## BAIAP2 (BAR/IMD domain-containing adapter protein 2) in Homo sapiens (entries 1 to 274 of 824)

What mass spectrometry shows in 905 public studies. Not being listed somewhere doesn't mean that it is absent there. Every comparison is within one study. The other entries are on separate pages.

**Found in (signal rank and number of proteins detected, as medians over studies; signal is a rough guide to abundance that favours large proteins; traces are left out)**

* luminal progenitor cells | #290 of 5800 (1 study)
* SNU-C5 cells | #510 of 8000 (1 study)
* SNU-C5 cells (Homo sapiens with Escherichia coli) | #550 of 9100 (1 study)
* MDA-MB-231-LM2 cells | #440 of 5600 (1 study)
* HaCaT cells (Homo sapiens with Human alphaherpesvirus 1) | #480 of 5800 (1 study)
* urothelial cells (Homo sapiens with BK polyomavirus) | #580 of 7500 (1 study)
* urothelial cells | #620 of 7500 (1 study)
* SU.86.86 cells | #630 of 7900 (1 study)
* iPSC-derived neuronal cells | #660 of 7600 (1 study)
* iPSC-derived retinal pigment epithelium | #680 of 7600 (1 study)
* iPSC-derived astrocytes (Homo sapiens with JC polyomavirus) | #760 of 7600 (1 study)
* low-grade serous ovarian carcinoma cell lines | #650 of 5500 (1 study)
* oral squamous cell carcinoma | #630 of 4600 (1 study)
* VM-Cub-1 cells | #470 of 2400 (1 study)
* SW1990 cells | #810 of 7000 (1 study)
* EGI-1 cells | #750 of 5800 (1 study)
* motor cortex | #560 of 3000 (1 study)
* nasal epithelium ALI culture | #690 of 4300 (1 study)
* hippocampus | #680 of 4100 (4 studies, 290 to 940)
* perirhinal cortex | #740 of 4900 (1 study)
* cultured breast cell line | #880 of 6900 (1 study)
* NCI-H1568 cells | #900 of 7200 (1 study)
* MCF7 and T47D cells | #920 of 7400 (1 study)
* VL-17A cells | #840 of 6100 (1 study)
* SKOV3-IP1 cells | #850 of 6300 (1 study)
* nasal epithelium ALI culture (Homo sapiens with Severe acute respiratory syndrome coronavirus 2) | #710 of 4300 (1 study)
* temporal cortex | #780 of 4800 (2 studies, 720 to 830)
* bronchial epithelial cells (Homo sapiens with Severe acute respiratory syndrome coronavirus 2) | #830 of 5400 (1 study)
* amygdala | #470 of 1700 (1 study)
* bronchial epithelial cells (Homo sapiens with Severe acute respiratory syndrome-related coronavirus) | #840 of 5400 (1 study)
* kidney tubulointerstitium | #960 of 6800 (1 study)
* HSC-6 cells | #680 of 3200 (1 study)
* LGG275 astrocytoma cells | #880 of 5300 (1 study)
* HCCLM3 cells | #920 of 5800 (1 study)
* OECM-1 cells | #990 of 6700 (1 study)
* frontal cortex | #730 of 3500 (6 studies, 380 to 1600)
* organotypic epidermis | #1000 of 6700 (1 study)
* entorhinal cortex | #860 of 4800 (1 study)
* CA1 region of hippocampus | #910 of 5300 (1 study)
* Ishikawa cells | #910 of 5400 (2 studies, 710 to 1100)
* Panc-1 cells | #930 of 5600 (8 studies, middle half 710 to 1000)
* ABC-1 cells | #720 of 3300 (1 study)
* uterine fluid | #620 of 2400 (1 study)
* embryoid bodies | #1100 of 7200 (1 study)
* dentate gyrus | #880 of 4900 (1 study)
* trophoblast stem cells | #920 of 5200 (2 studies, 370 to 1500)
* BxPC-3 cells | #740 of 3300 (3 studies, 700 to 1300)
* N/TERT-1 keratinocytes | #1100 of 6900 (1 study)
* cerebral cortex | #960 of 5500 (5 studies, 440 to 1100)
* epidermis of skin equivalent | #790 of 3700 (1 study)
* dorsolateral prefrontal cortex | #700 of 2800 (1 study)
* HMC3 cells | #1200 of 8100 (2 studies, 650 to 1700)
* KYSE-270 cells | #1200 of 8300 (1 study)
* sputum | #580 of 1800 (3 studies, 530 to 940)
* D283 Med cells | #1300 of 9600 (1 study)
* OVSAHO cells | #960 of 5000 (1 study)
* gastric cancer cell lines | #1200 of 7500 (1 study)
* SNU-423 cells | #1100 of 6600 (1 study)
* 1321N1 cells | #1400 of 11000 (1 study)
* retinal pigment epithelium | #1200 of 7100 (1 study)
* NIH:OVCAR-3 cells | #980 of 4900 (1 study)
* THP-1 macrophages (Homo sapiens with Vaccinia virus) | #1200 of 7200 (1 study)
* esophagus | #740 of 2800 (6 studies, 180 to 2400)
* white matter | #710 of 2500 (4 studies, 630 to 1800)
* ARPE-19 cells | #1200 of 6600 (2 studies, 940 to 1400)
* Panc 10.05 cells | #1100 of 5500 (1 study)
* inner foreskin | #350 of 580 (1 study)
* temporal lobe | #880 of 3800 (1 study)
* hippocampal graft (Homo sapiens with Mus musculus) | #1300 of 7600 (1 study)
* LM2 cells | #1200 of 7400 (1 study)
* outer foreskin | #360 of 600 (1 study)
* SaOS-2 cells | #1200 of 7000 (1 study)
* LNCaP AI cells | #1200 of 6700 (1 study)
* iPSC-derived macrophages | #1300 of 7200 (2 studies, 1100 to 1500)
* SK-BR-3 cells | #1100 of 5600 (3 studies, 510 to 1400)
* bronchial epithelial cells | #930 of 3700 (3 studies, 890 to 1100)
* A1847 cells | #1000 of 4400 (1 study)
* medulloblastoma | #1400 of 7700 (2 studies, 1200 to 1500)
* HaCaT cells | #970 of 3900 (7 studies, 480 to 1300)
* prefrontal cortex | #630 of 1600 (3 studies, 430 to 930)
* tumor pericytes | #1200 of 5600 (1 study)
* OKF6/TERT1 cells | #1000 of 4100 (1 study)
* ERα-CALUX cells | #1100 of 4700 (1 study)
* middle temporal gyrus | #900 of 3200 (1 study)
* prostate cancer cells | #1300 of 7100 (3 studies, 360 to 3100)
* iPSC-derived neural cells | #1500 of 8300 (1 study)
* lentoid bodies | #1500 of 8700 (1 study)
* OVCAR-3 cells | #1400 of 7300 (3 studies, 940 to 2800)
* HCT116 cells | #1200 of 5300 (33 studies, middle half 870 to 1400)
* MDA-MB-468 cells | #1300 of 6200 (4 studies, 440 to 1400)
* bronchoalveolar lavage fluid | #710 of 1900 (4 studies, 450 to 1600)
* LS1034 cells | #1400 of 7900 (1 study)
* AGS cells | #1200 of 5300 (3 studies, 1100 to 1200)
* Calu-3 cells | #1400 of 7400 (2 studies, 1100 to 1700)
* NB1 cells | #1500 of 8300 (2 studies, 1200 to 1900)
* medulloblastoma tumor | #1500 of 8300 (1 study)
* kidney tubules | #1200 of 5000 (1 study)
* U2OS cells | #1200 of 4800 (20 studies, middle half 870 to 1600)
* CaOV3 cells | #1200 of 5000 (1 study)
* Flp-In T-REx 293 cells | #1500 of 8300 (1 study)
* GAMG cells | #1400 of 7000 (2 studies, 1100 to 1700)
* RT-112 cells | #860 of 2600 (2 studies, 680 to 1000)
* Calu-3 cells (Homo sapiens with Severe acute respiratory syndrome coronavirus 2) | #1500 of 7400 (4 studies, 860 to 2200)
* honeycomb cyst airway | #1000 of 3500 (1 study)
* MCF10A cells | #1300 of 5600 (9 studies, middle half 1200 to 1700)
* KG-1 cells | #1300 of 6000 (1 study)
* renal proximal tubular epithelial cells | #1500 of 7500 (1 study)
* EBC-1 cells | #1200 of 5000 (2 studies, 610 to 1900)
* cancer cell lines | #1500 of 6900 (2 studies, 900 to 2000)
* brain | #1100 of 3800 (7 studies, 220 to 2900)
* dermal microvascular endothelial cells | #1500 of 6700 (2 studies, 1400 to 1600)
* Purkinje cells | #1100 of 3400 (1 study)
* renal proximal tubular epithelial cells (Homo sapiens with BK polyomavirus) | #1600 of 7500 (1 study)
* A431 cells | #1400 of 6200 (4 studies, 650 to 2200)
* HCT-15 cells | #1400 of 5900 (2 studies, 900 to 1900)
* SUP-T1 cells | #1000 of 3100 (1 study)
* PANC-1 and stellate cell co-culture | #870 of 2200 (1 study)
* SK-OV-3 cells | #1200 of 3900 (5 studies, 730 to 1500)
* HT-29 cells | #1600 of 7100 (6 studies, 650 to 2000)
* DKFZ-BT66 cells | #1400 of 5700 (1 study)
* BJ-5ta cells | #1500 of 6400 (1 study)
* bone marrow mesenchymal stem cells | #1600 of 7100 (1 study)
* MEL202 R625G-DEG cells | #1700 of 7900 (1 study)
* MFM223 and MDA-MB-231 cells | #1600 of 6900 (1 study)
* esophageal epithelium | #960 of 2500 (1 study)
* pluripotent stem cell-derived neurons | #1200 of 4100 (1 study)
* KURAMOCHI cells | #1400 of 5100 (1 study)
* olfactory bulb | #1000 of 2700 (1 study)
* DKFZ-BT40 cells | #1500 of 5600 (1 study)
* sensorimotor cortex | #1100 of 3200 (1 study)
* foreskin fibroblasts | #1700 of 7200 (1 study)
* T24 cells | #1300 of 4400 (4 studies, 990 to 1800)
* GSC456 glioblastoma stem cells | #1600 of 7000 (1 study)
* neural stem cells | #1800 of 8400 (2 studies, 1700 to 1900)
* A-498 cells | #1400 of 5300 (2 studies, 1100 to 1800)
* Hs 578T cells | #1500 of 5500 (1 study)
* LS180 cells | #2100 of 11000 (1 study)
* SW620 cells | #1600 of 6500 (5 studies, 400 to 2400)
* JHOC-5 cells | #1600 of 6900 (2 studies, 1100 to 2200)
* SK-MEL-239 cells | #1400 of 4700 (1 study)
* IMR-32 cells | #1100 of 3200 (1 study)
* epidermal keratinocytes | #1200 of 3400 (2 studies, 1100 to 1200)
* VCaP cells | #1600 of 6300 (2 studies, 1500 to 1600)
* HPDE cells | #1000 of 2500 (1 study)
* SW480 cells | #1700 of 6900 (7 studies, 500 to 3200)
* Merkel cell carcinoma xenograft tumor (Homo sapiens with Mus musculus) | #2100 of 11000 (1 study)
* tear fluid | #1100 of 3100 (4 studies, 990 to 2100)
* HPAC cells | #1300 of 4300 (2 studies, 1200 to 1400)
* OE19 cells | #1200 of 3200 (1 study)
* cerebellum | #1200 of 3700 (5 studies, 930 to 2400)
* BT-20 cells | #1600 of 6000 (2 studies, 860 to 2300)
* urine | #920 of 2000 (5 studies, 480 to 1300)
* Kasumi-1 cells | #1500 of 5000 (2 studies, 1200 to 1700)
* epidermis | #980 of 2200 (2 studies, 940 to 1000)
* T47D cells | #1400 of 4300 (8 studies, middle half 1200 to 1700)
* K029A cells | #1700 of 6600 (1 study)
* keratinocytes | #1400 of 4200 (5 studies, 410 to 1600)
* HEK293A cells | #1400 of 4400 (1 study)
* breast | #1400 of 4200 (2 studies, 130 to 2600)
* HBEC3-KT cells | #1400 of 4600 (1 study)
* stratum corneum | #1300 of 3500 (1 study)
* PEO1 cells | #1700 of 6300 (1 study)
* parietal cortex | #1300 of 3700 (1 study)
* mammary epithelial and breast cancer cell lines | #1400 of 4300 (1 study)
* pericytes (Homo sapiens with Human immunodeficiency virus 1 with Severe acute respiratory syndrome coronavirus 2) | #1700 of 6500 (1 study)
* colon cancer cells | #1700 of 6100 (1 study)
* AC16 cells (Homo sapiens with Severe acute respiratory syndrome coronavirus 2) | #1400 of 4400 (1 study)
* neural progenitor cells | #1900 of 7300 (3 studies, 1500 to 2500)
* cholangiocytes | #1900 of 7500 (1 study)
* craniopharyngioma | #1300 of 3600 (1 study)
* substantia nigra | #1600 of 5000 (2 studies, 830 to 2300)
* pericytes (Homo sapiens with Severe acute respiratory syndrome coronavirus 2) | #1800 of 6500 (1 study)
* HBLAK cells | #1100 of 2400 (1 study)
* colorectal cancer organoids | #1700 of 6200 (3 studies, 1400 to 2100)
* OVCAR-8 cells | #1800 of 6300 (2 studies, 1000 to 2500)
* CHME3 cells | #1400 of 3800 (1 study)
* HFE145 cells | #1100 of 2400 (1 study)
* kidney cortex | #1500 of 4600 (2 studies, 1400 to 1700)
* A431/CCKBR cells | #1300 of 3500 (1 study)
* IGROV1 cells | #1600 of 5200 (1 study)
* bile | #1000 of 2000 (2 studies, 730 to 1300)
* RD cells (Homo sapiens with Enterovirus A71) | #1200 of 2600 (1 study)
* brain organoids (Homo sapiens with Oropouche virus) | #1700 of 5200 (1 study)
* iPSC-derived cortical neurons | #1700 of 5500 (2 studies, 1300 to 2000)
* hTERT RPE-1 cells | #1900 of 7100 (3 studies, 1800 to 3000)
* LNCaP cells | #1800 of 6000 (7 studies, 1100 to 2300)
* skin organoid epidermis | #1900 of 7100 (1 study)
* HFFF-TERT fibroblasts | #1900 of 6900 (2 studies, 1600 to 2200)
* trophectoderm-like cells | #2200 of 8600 (1 study)
* iPSC-derived dopaminergic neurons | #2200 of 8800 (1 study)
* prostate | #1600 of 4700 (2 studies)
* sperm | #1700 of 5000 (3 studies, 1200 to 3600)
* HLE-B3 cells | #1600 of 4600 (1 study)
* SCC-25 cells | #1300 of 3300 (1 study)
* pericytes | #1900 of 6500 (1 study)
* mesangial cells | #2000 of 6800 (1 study)
* head and neck squamous cell carcinoma tumor | #2300 of 9200 (1 study)
* HFFF-TERT fibroblasts (Homo sapiens with Vaccinia virus) | #2000 of 6900 (2 studies, 1700 to 2300)
* breast cell lines | #1200 of 2300 (1 study)
* prostate cancer organoids | #2000 of 7100 (1 study)
* Caco-2 cells (Homo sapiens with Severe acute respiratory syndrome coronavirus 2) | #1700 of 5100 (4 studies, 1100 to 2300)
* NCI-H292 cells | #1900 of 6000 (1 study)
* induced neurons | #2000 of 6700 (4 studies, 1600 to 4100)
* iPSC-derived microglia | #2000 of 6700 (2 studies, 930 to 3000)
* gingiva | #920 of 1400 (1 study)
* cortical organoids | #1700 of 4900 (3 studies, 1600 to 2100)
* MCF-7 cells | #1800 of 5600 (24 studies, middle half 1600 to 2300)
* PL45 cells | #1200 of 2500 (1 study)
* mammary xenograft tumor (Homo sapiens with Mus musculus) | #2200 of 8100 (1 study)
* glioblastoma tumor | #1400 of 3100 (1 study)
* amnion | #1100 of 2100 (1 study)
* primary hepatocytes | #1800 of 5400 (2 studies, 1100 to 2500)
* MDA-MB-231 cells | #1800 of 4900 (30 studies, middle half 1200 to 2300)
* glioma stem cells | #2100 of 7000 (3 studies, 1700 to 2900)
* glioblastoma cells | #2100 of 7200 (3 studies, 2000 to 4400)
* AsPC-1 cells | #1800 of 5300 (2 studies, 1500 to 2200)
* myotubes | #1800 of 4800 (1 study)
* H226 cells | #1400 of 3100 (1 study)
* OE33 cells | #1700 of 4600 (2 studies, 1600 to 1800)
* NUGC cells | #1200 of 2200 (1 study)
* BT-474 cells | #1900 of 5800 (4 studies, 640 to 2600)
* DAOY cells | #2000 of 5900 (2 studies, 1800 to 2100)
* skin | #1500 of 3600 (8 studies, middle half 1400 to 2200)
* H441 cells | #2200 of 7600 (3 studies, 2000 to 3100)
* ovarian carcinoma | #1700 of 4400 (1 study)
* pleura | #1900 of 5500 (1 study)
* air-liquid interface bronchial epithelial cultures (Homo sapiens with Rhinovirus C) | #1100 of 1900 (1 study)
* proximal tubular epithelial cells | #2100 of 6400 (1 study)
* QH cells | #1500 of 3500 (1 study)
* Capan-2 cells | #1800 of 4900 (1 study)
* pancreatic duct-like organoids | #1900 of 5200 (2 studies, 1700 to 2100)
* COR-L24 cells | #2400 of 8500 (1 study)
* osteosarcoma cells | #2200 of 7100 (1 study)
* SK-MEL-28 cells | #2700 of 11000 (1 study)
* N/TERT keratinocytes | #1800 of 4700 (1 study)
* hCMEC/D3 cells | #2000 of 5500 (2 studies, 1000 to 2900)
* giant cell tumor of bone cells | #2200 of 7000 (1 study)
* HPAF-II cells | #1900 of 4900 (1 study)
* SNU-387 cells | #2100 of 6300 (2 studies, 1600 to 2700)
* HFFF2 cells | #2200 of 6700 (1 study)
* kidney tubular epithelial cells | #2600 of 9200 (1 study)
* pancreatic neuroendocrine neoplasm | #2200 of 7000 (1 study)
* alveolar type 2 epithelial cells | #1400 of 2600 (1 study)
* H460 cells | #2200 of 6500 (1 study)
* Hep3B2.1-7 cells | #2200 of 6600 (1 study)
* HCC1937 cells | #1700 of 4100 (1 study)
* K562 cells | #2100 of 6100 (21 studies, middle half 2000 to 2700)
* KBM-7 cells | #2400 of 7500 (1 study)
* LM3 cells | #2000 of 5300 (1 study)
* 293T cells | #2400 of 7600 (1 study)
* 293T cells (Homo sapiens with Severe acute respiratory syndrome coronavirus 2) | #2400 of 7600 (1 study)
* liver spheroids | #2100 of 5900 (1 study)
* NCI-H660 cells | #2700 of 9500 (1 study)
* enteroids | #2200 of 6300 (1 study)
* NUGC-4 cells | #1300 of 2300 (1 study)
* fibroblasts (Homo sapiens with Murine respirovirus) | #2400 of 7300 (1 study)
* ovarian clear cell carcinoma cells | #2200 of 6100 (1 study)
* HFFF-TERT fibroblasts (Homo sapiens with Human betaherpesvirus 5) | #2300 of 7000 (2 studies, 1600 to 3100)
* stem cell-derived islets | #1900 of 4700 (1 study)
* telencephalic organoids | #2100 of 5900 (1 study)
* ocular surface | #1100 of 1600 (1 study)
* double-positive cells | #2100 of 5800 (1 study)
* pancreatic cancer cell lines | #1700 of 3500 (1 study)
* occipital cortex | #1700 of 3800 (1 study)
* neural stem cell spheroids | #1400 of 2600 (1 study)
* kidney | #1800 of 3900 (5 studies, 1300 to 2200)
* RD cells | #2500 of 7700 (2 studies, 1900 to 3100)
* LPS141 cells | #2300 of 6600 (1 study)
* metastatic pancreatic ductal adenocarcinoma tumor | #2400 of 7000 (1 study)
* U-87 MG cells | #2600 of 7900 (2 studies, 2500 to 2600)
* glioblastoma stem cells | #1600 of 2900 (2 studies, 1500 to 1600)
* BT-549 cells | #2400 of 7000 (3 studies, 2200 to 2600)
* SCC13 cells | #1900 of 4400 (1 study)
* SW1463 cells | #2700 of 8600 (1 study)